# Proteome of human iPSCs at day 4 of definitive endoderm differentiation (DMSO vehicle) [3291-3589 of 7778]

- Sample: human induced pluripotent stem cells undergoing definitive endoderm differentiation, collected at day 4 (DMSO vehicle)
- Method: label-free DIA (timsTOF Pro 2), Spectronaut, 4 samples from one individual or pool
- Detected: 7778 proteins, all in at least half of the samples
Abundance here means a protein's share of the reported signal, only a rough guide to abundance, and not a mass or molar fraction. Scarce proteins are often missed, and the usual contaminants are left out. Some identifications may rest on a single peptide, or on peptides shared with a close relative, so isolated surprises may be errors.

3291. DNA (cytosine-5)-methyltransferase 3B (DNMT3B) [Q9UBC3]: 46 ppm
3292. E3 ubiquitin-protein ligase RNF113A (RNF113A) [O15541]: 46 ppm
3293. Exosome complex component RRP43 (EXOSC8) [Q96B26]: 46 ppm
3294. Golgi resident protein GCP60 (ACBD3) [Q9H3P7]: 46 ppm
3295. ADP-ribosylation factor-binding protein GGA3 (GGA3) [Q9NZ52]: 46 ppm
3296. A-kinase anchor protein 13 (AKAP13) [Q12802]: 46 ppm
3297. Filamin-binding LIM protein 1 (FBLIM1) [Q8WUP2]: 46 ppm
3298. Phosphatidylinositol transfer protein alpha isoform (PITPNA) [Q00169]: 46 ppm
3299. Ran-binding protein 9 (RANBP9) [Q96S59]: 46 ppm
3300. UMP-CMP kinase (CMPK1) [P30085]: 46 ppm
3301. Dehydrogenase/reductase SDR family member 4 (DHRS4) [Q9BTZ2]: 46 ppm
3302. Calmodulin-regulated spectrin-associated protein 3 (CAMSAP3) [Q9P1Y5]: 46 ppm
3303. Lysine-specific demethylase 2B (KDM2B) [Q8NHM5]: 46 ppm
3304. Serine/threonine-protein kinase 35 (STK35) [Q8TDR2]: 46 ppm
3305. Coactosin-like protein (COTL1) [Q14019]: 46 ppm
3306. Leucine zipper transcription factor-like protein 1 (LZTFL1) [Q9NQ48]: 46 ppm
3307. Early endosome antigen 1 (EEA1) [Q15075]: 46 ppm
3308. Coiled-coil domain-containing protein 106 (CCDC106) [Q9BWC9]: 46 ppm
3309. 1-acyl-sn-glycerol-3-phosphate acyltransferase epsilon (AGPAT5) [Q9NUQ2]: 46 ppm
3310. H/ACA ribonucleoprotein complex subunit 2 (NHP2) [Q9NX24]: 46 ppm
3311. Aspartyl/asparaginyl beta-hydroxylase (ASPH) [Q12797]: 46 ppm
3312. Haloacid dehalogenase-like hydrolase domain-containing 5 (HDHD5) [Q9BXW7]: 46 ppm
3313. Protein FAM91A1 (FAM91A1) [Q658Y4]: 46 ppm
3314. Nucleolar and spindle-associated protein 1 (NUSAP1) [Q9BXS6]: 46 ppm
3315. cAMP-dependent protein kinase catalytic subunit beta (PRKACB) [P22694]: 46 ppm
3316. Costars family protein ABRACL (ABRACL) [Q9P1F3]: 46 ppm
3317. Replication factor C subunit 3 (RFC3) [P40938]: 46 ppm
3318. Polyglutamine-binding protein 1 (PQBP1) [O60828]: 46 ppm
3319. R3H and coiled-coil domain-containing protein 1 (R3HCC1) [Q9Y3T6]: 46 ppm
3320. E3 ubiquitin-protein ligase UBR5 (UBR5) [O95071]: 46 ppm
3321. Small subunit processome component 20 homolog (UTP20) [O75691]: 46 ppm
3322. Sorting nexin-17 (SNX17) [Q15036]: 46 ppm
3323. Occludin (OCLN) [Q16625]: 46 ppm
3324. ADP-ribosylation factor-binding protein GGA1 (GGA1) [Q9UJY5]: 46 ppm
3325. Isovaleryl-CoA dehydrogenase, mitochondrial (IVD) [P26440]: 46 ppm
3326. E3 ubiquitin-protein ligase ARIH1 (ARIH1) [Q9Y4X5]: 46 ppm
3327. F-box only protein 7 (FBXO7) [Q9Y3I1]: 46 ppm
3328. Golgi-specific brefeldin A-resistance guanine nucleotide exchange factor 1 (GBF1) [Q92538]: 46 ppm
3329. NF-kappa-B essential modulator (IKBKG) [Q9Y6K9]: 46 ppm
3330. N-alpha-acetyltransferase 30 (NAA30) [Q147X3]: 46 ppm
3331. Transcription factor SOX-17 (SOX17) [Q9H6I2]: 46 ppm
3332. AP-3 complex subunit sigma-1 (AP3S1) [Q92572]: 46 ppm
3333. Synaptosomal-associated protein 23 (SNAP23) [O00161]: 46 ppm
3334. Actin nucleation-promoting factor WASL (WASL) [O00401]: 46 ppm
3335. UPF0488 protein C8orf33 (C8orf33) [Q9H7E9]: 46 ppm
3336. Serine/threonine-protein kinase Nek3 (NEK3) [P51956]: 46 ppm
3337. Mitogen-activated protein kinase 7 (MAPK7) [Q13164]: 46 ppm
3338. Trimeric intracellular cation channel type B (TMEM38B) [Q9NVV0]: 46 ppm
3339. Ubiquitin carboxyl-terminal hydrolase 28 (USP28) [Q96RU2]: 46 ppm
3340. Nibrin (NBN) [O60934]: 46 ppm
3341. Protein lin-7 homolog C (LIN7C) [Q9NUP9]: 46 ppm
3342. Phostensin (PPP1R18) [Q6NYC8]: 46 ppm
3343. Thioredoxin domain-containing protein 9 (TXNDC9) [O14530]: 46 ppm
3344. Nuclear factor of activated T-cells, cytoplasmic 1 (NFATC1) [O95644]: 46 ppm
3345. Acylglycerol kinase, mitochondrial (AGK) [Q53H12]: 46 ppm
3346. Activator of basal transcription 1 (ABT1) [Q9ULW3]: 46 ppm
3347. Histone-lysine N-methyltransferase 2D (KMT2D) [O14686]: 46 ppm
3348. Large ribosomal subunit protein mL40 (MRPL40) [Q9NQ50]: 46 ppm
3349. Pleckstrin homology domain-containing family F member 1 (PLEKHF1) [Q96S99]: 46 ppm
3350. A-kinase anchor protein 17A (AKAP17A) [Q02040]: 46 ppm
3351. Pre-mRNA-processing factor 17 (CDC40) [O60508]: 46 ppm
3352. Receptor-type tyrosine-protein phosphatase delta (PTPRD) [P23468]: 45 ppm
3353. Agrin (AGRN) [O00468]: 45 ppm
3354. Transmembrane protein 126A (TMEM126A) [Q9H061]: 45 ppm
3355. Bromodomain adjacent to zinc finger domain protein 2A (BAZ2A) [Q9UIF9]: 45 ppm
3356. Serine/threonine-protein phosphatase 6 regulatory subunit 2 (PPP6R2) [O75170]: 45 ppm
3357. 60S ribosome subunit biogenesis protein NIP7 homolog (NIP7) [Q9Y221]: 45 ppm
3358. 1-phosphatidylinositol 3-phosphate 5-kinase (PIKFYVE) [Q9Y2I7]: 45 ppm
3359. Phosphomannomutase 2 (PMM2) [O15305]: 45 ppm
3360. Ubiquitin-conjugating enzyme E2 G1 (UBE2G1) [P62253]: 45 ppm
3361. Receptor tyrosine-protein kinase erbB-4 (ERBB4) [Q15303]: 45 ppm
3362. Thymosin beta-15A (TMSB15A/TMSB15B) [P0CG34]: 45 ppm
3363. Zinc finger protein 618 (ZNF618) [Q5T7W0]: 45 ppm
3364. Proline-rich protein 36 (PRR36) [Q9H6K5]: 45 ppm
3365. FH1/FH2 domain-containing protein 1 (FHOD1) [Q9Y613]: 45 ppm
3366. Vacuolar protein sorting-associated protein 18 homolog (VPS18) [Q9P253]: 45 ppm
3367. Trafficking protein particle complex subunit 2 (TRAPPC2/TRAPPC2B) [P0DI81]: 45 ppm
3368. Putative RNA-binding protein 15B (RBM15B) [Q8NDT2]: 45 ppm
3369. Ribulose-phosphate 3-epimerase (RPE) [Q96AT9]: 45 ppm
3370. Gelsolin (GSN) [P06396]: 45 ppm
3371. Probable arginine--tRNA ligase, mitochondrial (RARS2) [Q5T160]: 45 ppm
3372. Selenocysteine lyase (SCLY) [Q96I15]: 45 ppm
3373. tRNA (cytidine(32)/guanosine(34)-2'-O)-methyltransferase (FTSJ1) [Q9UET6]: 45 ppm
3374. Protein PALS1 (PALS1) [Q8N3R9]: 45 ppm
3375. Calcium-transporting ATPase type 2C member 1 (ATP2C1) [P98194]: 45 ppm
3376. Electron transfer flavoprotein-ubiquinone oxidoreductase, mitochondrial (ETFDH) [Q16134]: 45 ppm
3377. Probable ATP-dependent RNA helicase DDX52 (DDX52) [Q9Y2R4]: 45 ppm
3378. DDB1- and CUL4-associated factor 16 (DCAF16) [Q9NXF7]: 45 ppm
3379. mRNA-capping enzyme (RNGTT) [O60942]: 45 ppm
3380. Vacuolar protein-sorting-associated protein 36 (VPS36) [Q86VN1]: 45 ppm
3381. (3R)-3-hydroxyacyl-CoA dehydrogenase (HSD17B8) [Q92506]: 45 ppm
3382. Choline transporter-like protein 2 (SLC44A2) [Q8IWA5]: 45 ppm
3383. Ubiquitin carboxyl-terminal hydrolase MINDY-3 (MINDY3) [Q9H8M7]: 45 ppm
3384. Eukaryotic translation initiation factor 3 subunit G (EIF3G) [O75821]: 45 ppm
3385. Integrator complex assembly factor BRAT1 (BRAT1) [Q6PJG6]: 45 ppm
3386. F-box/LRR-repeat protein 18 (FBXL18) [Q96ME1]: 45 ppm
3387. N-alpha-acetyltransferase 50 (NAA50) [Q9GZZ1]: 45 ppm
3388. GPI ethanolamine phosphate transferase 2, catalytic subunit (PIGG) [Q5H8A4]: 45 ppm
3389. Telomerase RNA component interacting RNase (TRIR) [Q9BQ61]: 45 ppm
3390. Succinate dehydrogenase [ubiquinone] iron-sulfur subunit, mitochondrial (SDHB) [P21912]: 45 ppm
3391. Prefoldin subunit 4 (PFDN4) [Q9NQP4]: 45 ppm
3392. COX assembly mitochondrial protein 2 homolog (CMC2) [Q9NRP2]: 45 ppm
3393. Bifunctional arginine demethylase and lysyl-hydroxylase JMJD6 (JMJD6) [Q6NYC1]: 45 ppm
3394. Mitotic spindle assembly checkpoint protein MAD1 (MAD1L1) [Q9Y6D9]: 45 ppm
3395. Basement membrane-specific heparan sulfate proteoglycan core protein (HSPG2) [P98160]: 45 ppm
3396. Dachshund homolog 1 (DACH1) [Q9UI36]: 45 ppm
3397. Peptidyl-prolyl cis-trans isomerase FKBP5 (FKBP5) [Q13451]: 44 ppm
3398. Endoplasmic reticulum junction formation protein lunapark (LNPK) [Q9C0E8]: 44 ppm
3399. Transcription factor 7-like 2 (TCF7L2) [Q9NQB0]: 44 ppm
3400. Tumor protein p53-inducible protein 11 (TP53I11) [O14683]: 44 ppm
3401. DNA repair protein XRCC4 (XRCC4) [Q13426]: 44 ppm
3402. p21-activated protein kinase-interacting protein 1 (PAK1IP1) [Q9NWT1]: 44 ppm
3403. Telomere length regulation protein TEL2 homolog (TELO2) [Q9Y4R8]: 44 ppm
3404. Nucleus accumbens-associated protein 1 (NACC1) [Q96RE7]: 44 ppm
3405. Protein S100-A16 (S100A16) [Q96FQ6]: 44 ppm
3406. Nondiscriminating glutamyl-tRNA synthetase EARS2, mitochondrial (EARS2) [Q5JPH6]: 44 ppm
3407. Large ribosomal subunit protein bL20m (MRPL20) [Q9BYC9]: 44 ppm
3408. RB1-inducible coiled-coil protein 1 (RB1CC1) [Q8TDY2]: 44 ppm
3409. Ankyrin-3 (ANK3) [Q12955]: 44 ppm
3410. Protein Wiz (WIZ) [O95785]: 44 ppm
3411. Histone acetyltransferase KAT7 (KAT7) [O95251]: 44 ppm
3412. Phospholipase B-like 1 (PLBD1) [Q6P4A8]: 44 ppm
3413. Alanine--tRNA ligase, mitochondrial (AARS2) [Q5JTZ9]: 44 ppm
3414. ATP-dependent RNA helicase SUPV3L1, mitochondrial (SUPV3L1) [Q8IYB8]: 44 ppm
3415. Arrestin domain-containing protein 1 (ARRDC1) [Q8N5I2]: 44 ppm
3416. Fanconi anemia group D2 protein (FANCD2) [Q9BXW9]: 44 ppm
3417. E3 SUMO-protein ligase PIAS3 (PIAS3) [Q9Y6X2]: 44 ppm
3418. Vitamin K epoxide reductase complex subunit 1-like protein 1 (VKORC1L1) [Q8N0U8]: 44 ppm
3419. Golgi integral membrane protein 4 (GOLIM4) [O00461]: 44 ppm
3420. Calcium uptake protein 1, mitochondrial (MICU1) [Q9BPX6]: 44 ppm
3421. Serine/threonine-protein kinase N2 (PKN2) [Q16513]: 44 ppm
3422. Alpha-taxilin (TXLNA) [P40222]: 44 ppm
3423. HEAT repeat-containing protein 6 (HEATR6) [Q6AI08]: 44 ppm
3424. Translation machinery-associated protein 16 (TMA16) [Q96EY4]: 44 ppm
3425. ER membrane protein complex subunit 10 (EMC10) [Q5UCC4]: 44 ppm
3426. Serine/threonine-protein kinase D2 (PRKD2) [Q9BZL6]: 44 ppm
3427. sn-1-specific diacylglycerol lipase ABHD11 (ABHD11) [Q8NFV4]: 44 ppm
3428. Zinc transporter ZIP10 (SLC39A10) [Q9ULF5]: 44 ppm
3429. Small ribosomal subunit protein uS15m (MRPS15) [P82914]: 44 ppm
3430. Small ribosomal subunit protein uS5m (MRPS5) [P82675]: 44 ppm
3431. Protein MAL2 (MAL2) [Q969L2]: 44 ppm
3432. Zinc finger protein 512 (ZNF512) [Q96ME7]: 44 ppm
3433. SWI/SNF-related matrix-associated actin-dependent regulator of chromatin subfamily A-like protein 1 (SMARCAL1) [Q9NZC9]: 44 ppm
3434. Protein BUD31 homolog (BUD31) [P41223]: 44 ppm
3435. Zinc finger CCCH domain-containing protein 3 (ZC3H3) [Q8IXZ2]: 44 ppm
3436. Stromal cell-derived factor 2-like protein 1 (SDF2L1) [Q9HCN8]: 44 ppm
3437. Fructosamine-3-kinase (FN3K) [Q9H479]: 44 ppm
3438. Pyrroline-5-carboxylate reductase 2 (PYCR2) [Q96C36]: 44 ppm
3439. Signal peptidase complex subunit 2 (SPCS2) [Q15005]: 44 ppm
3440. Mitofusin-1 (MFN1) [Q8IWA4]: 44 ppm
3441. CCR4-NOT transcription complex subunit 2 (CNOT2) [Q9NZN8]: 44 ppm
3442. RNA polymerase II subunit A C-terminal domain phosphatase SSU72 (SSU72) [Q9NP77]: 44 ppm
3443. Protein zwilch homolog (ZWILCH) [Q9H900]: 44 ppm
3444. GDH/6PGL endoplasmic bifunctional protein (H6PD) [O95479]: 44 ppm
3445. 2',3'-cyclic-nucleotide 3'-phosphodiesterase (CNP) [P09543]: 44 ppm
3446. Lethal(3)malignant brain tumor-like protein 3 (L3MBTL3) [Q96JM7]: 44 ppm
3447. Protein arginine N-methyltransferase 3 (PRMT3) [O60678]: 44 ppm
3448. Dimethyladenosine transferase 2, mitochondrial (TFB2M) [Q9H5Q4]: 44 ppm
3449. E3 SUMO-protein ligase PIAS4 (PIAS4) [Q8N2W9]: 44 ppm
3450. Integrin alpha-9 (ITGA9) [Q13797]: 44 ppm
3451. RalBP1-associated Eps domain-containing protein 1 (REPS1) [Q96D71]: 44 ppm
3452. 1-phosphatidylinositol 4,5-bisphosphate phosphodiesterase eta-2 (PLCH2) [O75038]: 44 ppm, found in 3 of 4
3453. Ubiquitin thioesterase otulin (OTULIN) [Q96BN8]: 44 ppm
3454. Ganglioside GM2 activator (GM2A) [P17900]: 44 ppm
3455. Bromodomain-containing protein 2 (BRD2) [P25440]: 44 ppm
3456. HAUS augmin-like complex subunit 1 (HAUS1) [Q96CS2]: 44 ppm
3457. Sorting nexin-33 (SNX33) [Q8WV41]: 44 ppm
3458. Small kinetochore-associated protein (KNSTRN) [Q9Y448]: 44 ppm
3459. Transcription elongation factor A protein 2 (TCEA2) [Q15560]: 44 ppm
3460. ARF GTPase-activating protein GIT1 (GIT1) [Q9Y2X7]: 44 ppm
3461. PCI domain-containing protein 2 (PCID2) [Q5JVF3]: 44 ppm
3462. Protein LSM14 homolog B (LSM14B) [Q9BX40]: 43 ppm
3463. Thioredoxin-like protein 4A (TXNL4A) [P83876]: 43 ppm
3464. Exocyst complex component 8 (EXOC8) [Q8IYI6]: 43 ppm
3465. Pleckstrin homology domain-containing family A member 5 (PLEKHA5) [Q9HAU0]: 43 ppm
3466. STARD3 N-terminal-like protein (STARD3NL) [O95772]: 43 ppm
3467. Coronin-2A (CORO2A) [Q92828]: 43 ppm
3468. BLOC-2 complex member HPS6 (HPS6) [Q86YV9]: 43 ppm
3469. Retrotransposon Gag-like protein 8C (RTL8C) [A6ZKI3]: 43 ppm
3470. Beta-adducin (ADD2) [P35612]: 43 ppm
3471. Ribonuclease H2 subunit C (RNASEH2C) [Q8TDP1]: 43 ppm
3472. REST corepressor 2 (RCOR2) [Q8IZ40]: 43 ppm
3473. MOB-like protein phocein (MOB4) [Q9Y3A3]: 43 ppm
3474. Sperm-associated antigen 5 (SPAG5) [Q96R06]: 43 ppm
3475. Chromodomain-helicase-DNA-binding protein 8 (CHD8) [Q9HCK8]: 43 ppm
3476. Cohesin subunit SA-1 (STAG1) [Q8WVM7]: 43 ppm
3477. Formylglycine-generating enzyme (SUMF1) [Q8NBK3]: 43 ppm
3478. RNA 3'-terminal phosphate cyclase-like protein (RCL1) [Q9Y2P8]: 43 ppm
3479. Chitobiosyldiphosphodolichol beta-mannosyltransferase (ALG1) [Q9BT22]: 43 ppm
3480. Chromatin remodeling regulator CECR2 (CECR2) [Q9BXF3]: 43 ppm
3481. 55 kDa erythrocyte membrane protein (MPP1) [Q00013]: 43 ppm
3482. BAG family molecular chaperone regulator 2 (BAG2) [O95816]: 43 ppm
3483. GEL complex subunit OPTI (RAB5IF) [Q9BUV8]: 43 ppm
3484. Histidine--tRNA ligase, mitochondrial (HARS2) [P49590]: 43 ppm
3485. Metal cation symporter ZIP8 (SLC39A8) [Q9C0K1]: 43 ppm
3486. N-terminal Xaa-Pro-Lys N-methyltransferase 1 (NTMT1) [Q9BV86]: 43 ppm
3487. Exopolyphosphatase PRUNE1 (PRUNE1) [Q86TP1]: 43 ppm
3488. RecQ-mediated genome instability protein 2 (RMI2) [Q96E14]: 43 ppm
3489. Tyrosine-protein phosphatase non-receptor type 13 (PTPN13) [Q12923]: 43 ppm
3490. WD repeat-containing protein WRAP73 (WRAP73) [Q9P2S5]: 43 ppm
3491. Cohesin subunit SA-2 (STAG2) [Q8N3U4]: 43 ppm
3492. Polymerase delta-interacting protein 2 (POLDIP2) [Q9Y2S7]: 43 ppm
3493. Hydroxysteroid dehydrogenase-like protein 2 (HSDL2) [Q6YN16]: 43 ppm
3494. Serine/arginine-rich splicing factor 4 (SRSF4) [Q08170]: 43 ppm
3495. Integrator complex subunit 10 (INTS10) [Q9NVR2]: 43 ppm
3496. Cyclin-dependent kinases regulatory subunit 1 (CKS1B) [P61024]: 43 ppm
3497. Armadillo repeat-containing protein 1 (ARMC1) [Q9NVT9]: 43 ppm
3498. Probable cysteine--tRNA ligase, mitochondrial (CARS2) [Q9HA77]: 43 ppm
3499. Cytochrome c oxidase subunit 5A, mitochondrial (COX5A) [P20674]: 43 ppm
3500. Sorting nexin-18 (SNX18) [Q96RF0]: 43 ppm
3501. Histone chaperone ASF1B (ASF1B) [Q9NVP2]: 43 ppm
3502. Non-histone chromosomal protein HMG-17 (HMGN2) [P05204]: 43 ppm
3503. Nonsense-mediated mRNA decay factor SMG8 (SMG8) [Q8ND04]: 43 ppm
3504. ADP-ribose pyrophosphatase, mitochondrial (NUDT9) [Q9BW91]: 43 ppm
3505. Exportin-6 (XPO6) [Q96QU8]: 43 ppm
3506. Integrator complex subunit 9 (INTS9) [Q9NV88]: 43 ppm
3507. Kunitz-type protease inhibitor 2 (SPINT2) [O43291]: 43 ppm
3508. Cyclin-L1 (CCNL1) [Q9UK58]: 43 ppm
3509. Transcriptional regulator QRICH1 (QRICH1) [Q2TAL8]: 43 ppm
3510. Cyclin-dependent kinase 16 (CDK16) [Q00536]: 43 ppm
3511. Large ribosomal subunit protein mL62 (MRPL58) [Q14197]: 43 ppm
3512. 5-formyltetrahydrofolate cyclo-ligase (MTHFS) [P49914]: 43 ppm
3513. GTP-binding protein Rheb (RHEB) [Q15382]: 43 ppm
3514. NHS-like protein 3 (NHSL3) [Q9P206]: 43 ppm
3515. Mitochondrial ribosome and complex I assembly factor AltMIEF1 (MIEF1) [L0R8F8]: 43 ppm
3516. Cytochrome c oxidase assembly protein COX16 homolog, mitochondrial (COX16) [Q9P0S2]: 43 ppm
3517. Putative WAS protein family homolog 3 (WASH3P/WASH2P) [C4AMC7]: 43 ppm
3518. Very-long-chain (3R)-3-hydroxyacyl-CoA dehydratase 2 (HACD2) [Q6Y1H2]: 43 ppm
3519. EKC/KEOPS complex subunit TPRKB (TPRKB) [Q9Y3C4]: 42 ppm
3520. Small ribosomal subunit protein mS26 (MRPS26) [Q9BYN8]: 42 ppm
3521. Arf-GAP with SH3 domain, ANK repeat and PH domain-containing protein 3 (ASAP3) [Q8TDY4]: 42 ppm
3522. Unconventional myosin-Ie (MYO1E) [Q12965]: 42 ppm
3523. UDP-glucose:glycoprotein glucosyltransferase 2 (UGGT2) [Q9NYU1]: 42 ppm
3524. Biorientation of chromosomes in cell division protein 1-like 1 (BOD1L1) [Q8NFC6]: 42 ppm
3525. Protein YIPF3 (YIPF3) [Q9GZM5]: 42 ppm
3526. Microtubule cross-linking factor 1 (MTCL1) [Q9Y4B5]: 42 ppm, found in 3 of 4
3527. Chondroitin sulfate glucuronyltransferase (CHPF2) [Q9P2E5]: 42 ppm
3528. CUB domain-containing protein 1 (CDCP1) [Q9H5V8]: 42 ppm
3529. Prostaglandin E synthase 2 (PTGES2) [Q9H7Z7]: 42 ppm
3530. Sedoheptulokinase (SHPK) [Q9UHJ6]: 42 ppm
3531. Coiled-coil domain-containing protein 90B, mitochondrial (CCDC90B) [Q9GZT6]: 42 ppm
3532. ATPase family gene 2 protein homolog B (AFG2B) [Q9BVQ7]: 42 ppm
3533. Ras-related protein Rab-34 (RAB34) [Q9BZG1]: 42 ppm
3534. Very long chain fatty acid elongase 5 (ELOVL5) [Q9NYP7]: 42 ppm
3535. DNA replication complex GINS protein PSF1 (GINS1) [Q14691]: 42 ppm
3536. Ubiquitin-protein ligase E3C (UBE3C) [Q15386]: 42 ppm
3537. Ras-related protein Rab-30 (RAB30) [Q15771]: 42 ppm
3538. Phosphatidylinositol-3,5-bisphosphate 3-phosphatase MTMR14 (MTMR14) [Q8NCE2]: 42 ppm
3539. Inositol hexakisphosphate and diphosphoinositol-pentakisphosphate kinase 2 (PPIP5K2) [O43314]: 42 ppm
3540. Serine/threonine-protein kinase 38 (STK38) [Q15208]: 42 ppm
3541. Protein regulator of cytokinesis 1 (PRC1) [O43663]: 42 ppm
3542. Zinc finger protein 219 (ZNF219) [Q9P2Y4]: 42 ppm
3543. Arylsulfatase A (ARSA) [P15289]: 42 ppm
3544. TAF6-like RNA polymerase II p300/CBP-associated factor-associated factor 65 kDa subunit 6L (TAF6L) [Q9Y6J9]: 42 ppm
3545. Guanine nucleotide-binding protein G(I)/G(S)/G(O) subunit gamma-5 (GNG5) [P63218]: 42 ppm
3546. Hsp90 co-chaperone Cdc37-like 1 (CDC37L1) [Q7L3B6]: 42 ppm
3547. Protein AATF (AATF) [Q9NY61]: 42 ppm
3548. Dihydropyrimidinase-related protein 4 (DPYSL4) [O14531]: 42 ppm
3549. L-xylulose reductase (DCXR) [Q7Z4W1]: 42 ppm
3550. Geranylgeranyl transferase type-2 subunit beta (RABGGTB) [P53611]: 42 ppm
3551. Immunoglobulin superfamily member 8 (IGSF8) [Q969P0]: 42 ppm
3552. Bridging integrator 3 (BIN3) [Q9NQY0]: 42 ppm
3553. Zinc finger protein 462 (ZNF462) [Q96JM2]: 42 ppm
3554. Mitochondrial import inner membrane translocase subunit TIM14 (DNAJC19) [Q96DA6]: 42 ppm
3555. Protein wntless homolog (WLS) [Q5T9L3]: 42 ppm
3556. Chaperone Ric-8B (RIC8B) [Q9NVN3]: 42 ppm
3557. Beta-glucuronidase (GUSB) [P08236]: 42 ppm
3558. Beta-1,4-glucuronyltransferase 1 (B4GAT1) [O43505]: 42 ppm
3559. Ubiquilin-4 (UBQLN4) [Q9NRR5]: 42 ppm
3560. Methylmalonyl-CoA mutase, mitochondrial (MMUT) [P22033]: 42 ppm
3561. Neural cell adhesion molecule 1 (NCAM1) [P13591]: 42 ppm
3562. Disintegrin and metalloproteinase domain-containing protein 17 (ADAM17) [P78536]: 42 ppm
3563. Large ribosomal subunit protein mL65 (MRPS30) [Q9NP92]: 42 ppm
3564. HAUS augmin-like complex subunit 6 (HAUS6) [Q7Z4H7]: 42 ppm
3565. Clavesin-2 (CLVS2) [Q5SYC1]: 42 ppm
3566. Probable N-acetyltransferase 14 (NAT14) [Q8WUY8]: 42 ppm
3567. S1 RNA-binding domain-containing protein 1 (SRBD1) [Q8N5C6]: 42 ppm
3568. Guanine nucleotide-binding protein subunit beta-like protein 1 (GNB1L) [Q9BYB4]: 42 ppm
3569. Lysophospholipase-like protein 1 (LYPLAL1) [Q5VWZ2]: 42 ppm
3570. COMM domain-containing protein 3 (COMMD3) [Q9UBI1]: 42 ppm
3571. V-type proton ATPase subunit C 1 (ATP6V1C1) [P21283]: 42 ppm
3572. NADH dehydrogenase [ubiquinone] 1 beta subcomplex subunit 7 (NDUFB7) [P17568]: 42 ppm
3573. Active regulator of SIRT1 (RPS19BP1) [Q86WX3]: 42 ppm
3574. Polypeptide N-acetylgalactosaminyltransferase 2 (GALNT2) [Q10471]: 42 ppm
3575. Transcription factor GATA-4 (GATA4) [P43694]: 42 ppm
3576. Protein LZIC (LZIC) [Q8WZA0]: 42 ppm
3577. Gem-associated protein 2 (GEMIN2) [O14893]: 42 ppm
3578. Cytochrome P450 2S1 (CYP2S1) [Q96SQ9]: 42 ppm
3579. Zinc finger protein ZIC 2 (ZIC2) [O95409]: 42 ppm
3580. Disks large-associated protein 4 (DLGAP4) [Q9Y2H0]: 42 ppm
3581. Zinc finger protein 445 (ZNF445) [P59923]: 42 ppm
3582. Pseudouridine-5'-phosphatase (PUDP) [Q08623]: 42 ppm
3583. Nipped-B-like protein (NIPBL) [Q6KC79]: 42 ppm
3584. Notchless protein homolog 1 (NLE1) [Q9NVX2]: 42 ppm
3585. tRNA wybutosine-synthesizing protein 5 (TYW5) [A2RUC4]: 42 ppm
3586. Microtubule-actin cross-linking factor 1, isoforms 1/2/3/4/5 (MACF1) [Q9UPN3]: 42 ppm
3587. Receptor-interacting serine/threonine-protein kinase 2 (RIPK2) [O43353]: 42 ppm
3588. Mucosa-associated lymphoid tissue lymphoma translocation protein 1 (MALT1) [Q9UDY8]: 42 ppm
3589. Coiled-coil domain-containing protein 137 (CCDC137) [Q6PK04]: 42 ppm